## TG 18:2_36:1

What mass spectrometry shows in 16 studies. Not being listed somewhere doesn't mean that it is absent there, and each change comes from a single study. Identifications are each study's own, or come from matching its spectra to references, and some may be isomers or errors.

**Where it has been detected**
blood plasma (Homo sapiens); 3 studies
liver (Mus musculus); 2 studies
blood plasma (Mus musculus); 2 studies
blood serum (Bos taurus); 1 study
blood serum (Homo sapiens); 1 study
umbilical cord blood plasma (Homo sapiens); 1 study
MCF-7 cells (Homo sapiens); 1 study
T-47D cells (Homo sapiens); 1 study
feces (Homo sapiens); 1 study
A549 cells (Homo sapiens); 1 study
bone marrow-derived macrophages (Mus musculus); 1 study
liver tumor (Mus musculus); 1 study
liver (Rattus norvegicus); 1 study

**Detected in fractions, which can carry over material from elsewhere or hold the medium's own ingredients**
SH-SY5Y cells, endolysosomes (Homo sapiens); 1 study

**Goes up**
plasma of mice bearing A375 human melanoma xenografts | long-chain triglyceride ketogenic diet vs control diet | 3.9x (n=11)
plasma of mice bearing A375 human melanoma xenografts | LCT-MCT ketogenic diet vs control diet | 3.7x (n=10)
plasma of mice bearing WM3000 human melanoma xenografts | long-chain triglyceride ketogenic diet vs control diet | 4x (n=12)
plasma of mice bearing WM3000 human melanoma xenografts | LCT-MCT ketogenic diet vs control diet | 4.1x (n=12); this study has 2 more such comparisons
blood plasma of adult male FVB/NJ mice | streptozotocin-induced diabetes (16 weeks) vs non-diabetic vehicle | 5.1x (n=6)
bone marrow-derived macrophages from male C57BL/6J mice | acetylated LDL preload vs untreated | 59x (n=4)
bone marrow-derived macrophages from male C57BL/6J mice | TLR3 ligand (48 h) vs untreated | 21x (n=4)
bone marrow-derived macrophages from male C57BL/6J mice | TLR4 ligand (48 h) vs untreated | 38x (n=4)
bone marrow-derived macrophages from male C57BL/6J mice | TLR7 ligand (48 h) vs untreated | 1.7x (n=4); this study has 4 more such comparisons
bone marrow-derived macrophages differentiated in culture from C57BL/6J mice | TLR3 ligand (24 h) vs untreated | 3.8x (n=4)
bone marrow-derived macrophages differentiated in culture from C57BL/6J mice | TLR4 ligand (24 h) vs untreated | 2.8x (n=4)
bone marrow-derived macrophages differentiated in culture from C57BL/6J mice | TLR3 ligand (48 h) vs untreated | 17x (n=4)
bone marrow-derived macrophages differentiated in culture from C57BL/6J mice | TLR4 ligand (48 h) vs untreated | 9.3x (n=4)
bone marrow-derived macrophages differentiated in culture from C57BL/6J mice | TLR7 ligand (48 h) vs untreated | 2.4x (n=4)
bone marrow-derived macrophages from C57BL/6J mice | TLR2 ligand (48 h) vs untreated, wild type | 1.7x (n=4)
bone marrow-derived macrophages from C57BL/6J mice | TLR3 ligand (48 h) vs untreated, wild type | 12x (n=3)
bone marrow-derived macrophages from C57BL/6J mice | TLR4 ligand (48 h) vs untreated, wild type | 11x (n=4)
bone marrow-derived macrophages from C57BL/6J mice | TLR2 ligand (48 h) vs untreated, TRIF knockout | 1.7x (n=4)
bone marrow-derived macrophages from C57BL/6J mice | TLR4 ligand (48 h) vs untreated, TRIF knockout | 3.4x (n=3)
bone marrow-derived macrophages from C57BL/6J mice | TLR3 ligand (48 h) vs untreated | 25x (n=4)
bone marrow-derived macrophages from C57BL/6J mice | TLR4 ligand (48 h) vs untreated | 9.8x (n=4)
bone marrow-derived macrophages from C57BL/6J mice | TLR7 ligand (48 h) vs untreated | 4.6x (n=4)
bone marrow-derived macrophages from C57BL/6J mice | TLR9 ligand (48 h) vs untreated | 2.1x (n=4)
bone marrow-derived macrophages from C57BL/6J mice | TLR4 ligand (48 h) vs untreated, in MyD88 knockout | 1.5x (n=4)
bone marrow-derived macrophages from C57BL/6J mice, wild-type | interferon-gamma vs untreated | 1.8x (n=4)
bone marrow-derived macrophages from C57BL/6J mice, wild-type | TLR3 ligand vs untreated | 9x (n=4)
bone marrow-derived macrophages from C57BL/6J mice, wild-type | TLR4 ligand vs untreated | 2.8x (n=4)
bone marrow-derived macrophages from C57BL/6J mice, wild-type | TLR4 ligand plus interferon-gamma vs untreated | 12x (n=4); this study has 2 more such comparisons
liver of adult male C57BL/6N mice | high fat diet vs control diet, both PBS injected | 6.6x (n=4)
human MCF-7 breast cancer cells | giredestrant (7 days) vs DMSO | 2.8x (n=4)
human MCF-7 breast cancer cells | giredestrant (1 nM, 7 days) vs DMSO | 2.7x (n=4)
human MCF-7 breast cancer cells | palbociclib (200 nM, 7 days) vs DMSO | 2.5x (n=4)
human MCF-7 breast cancer cells | giredestrant plus palbociclib (7 days) vs DMSO | 8.9x (n=4)